msn (Moesin), Xenopus tropicalis

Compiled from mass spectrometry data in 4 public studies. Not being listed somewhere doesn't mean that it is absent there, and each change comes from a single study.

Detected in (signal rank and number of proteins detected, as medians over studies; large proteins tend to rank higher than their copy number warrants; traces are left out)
  stratum corneum	rank 21 of 290 (1 study)
  back skin	rank 96 of 2100 (1 study)
  toe tip	rank 220 of 2300 (1 study)
  toe tip with claw	rank 220 of 2100 (1 study)
  embryo	rank 300 of 1900 (1 study)

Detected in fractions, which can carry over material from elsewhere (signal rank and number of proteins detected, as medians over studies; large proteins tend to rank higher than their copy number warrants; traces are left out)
  skin, stratum corneum	rank 210 of 1200 (1 study)

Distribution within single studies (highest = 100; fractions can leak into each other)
  back skin 100, toe tip with claw 41, toe tip 33

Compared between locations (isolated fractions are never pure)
  clawless outer toe tips vs back skin — Xenopus tropicalis — 3x lower (n=3)
  clawed inner toe tips vs back skin — Xenopus tropicalis — 2.3x lower (n=3)